== A0A287GSJ3 (Uncharacterized protein) in Hordeum vulgare ==

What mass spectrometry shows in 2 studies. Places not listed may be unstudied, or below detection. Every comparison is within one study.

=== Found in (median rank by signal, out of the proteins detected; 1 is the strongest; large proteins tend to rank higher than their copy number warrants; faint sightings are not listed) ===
• shoot | rank 240 of 1800 (1 study)
• root | rank 530 of 1900 (1 study)
• root tip | rank 1800 of 3900 (1 study)

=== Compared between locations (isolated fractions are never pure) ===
• shoot vs root, untreated [Hordeum vulgare]: 2.7-fold higher (n=3)